## HexCer 18:1;O2/24:0;O

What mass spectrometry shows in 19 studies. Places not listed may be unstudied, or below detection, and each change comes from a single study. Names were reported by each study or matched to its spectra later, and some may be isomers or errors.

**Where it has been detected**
cerebrum (Mus musculus)	2 studies
Angus cells (Canis lupus familiaris)	1 study
Bliley cells (Canis lupus familiaris)	1 study
CMT27 cells (Canis lupus familiaris)	1 study
CTAC cells (Canis lupus familiaris)	1 study
Den-HSA cells (Canis lupus familiaris)	1 study
Kinsey cells (Canis lupus familiaris)	1 study
OS24 cells (Canis lupus familiaris)	1 study
SB cells (Canis lupus familiaris)	1 study
Tyler1 cells (Canis lupus familiaris)	1 study
skeletal muscle (Danio rerio)	1 study
blood plasma (Homo sapiens)	1 study
jejunum lumen (Homo sapiens)	1 study
bone (Homo sapiens)	1 study
superior frontal grey matter (Homo sapiens)	1 study
superior frontal white matter (Homo sapiens)	1 study
superior parietal grey matter (Homo sapiens)	1 study
superior parietal white matter (Homo sapiens)	1 study
hippocampus (Homo sapiens)	1 study
HCT116 spheroids (Homo sapiens)	1 study
HT-29 spheroids (Homo sapiens)	1 study
MIA PaCa-2 cells (Homo sapiens)	1 study
temporal cortex (Brodmann area 38) (Homo sapiens)	1 study
dorsolateral prefrontal cortex (Homo sapiens)	1 study
brain (Mesocricetus auratus)	1 study
adrenal gland (Mus musculus)	1 study
brain (Mus musculus)	1 study
brown adipose tissue (Mus musculus)	1 study
ear skin (Mus musculus)	1 study
eye (Mus musculus)	1 study
feces (Mus musculus)	1 study
skeletal muscle (Mus musculus)	1 study
small intestine (Mus musculus)	1 study
liver (Mus musculus)	1 study
inguinal adipose tissue (Mus musculus)	1 study
lung (Mus musculus)	1 study
spinal cord (Mus musculus)	1 study
blood plasma (Rattus norvegicus)	1 study
hippocampus (Rattus norvegicus)	1 study
lung (Rattus norvegicus)	1 study

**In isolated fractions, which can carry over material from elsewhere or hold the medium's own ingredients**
skeletal muscle, mitochondria (Mus musculus)	1 study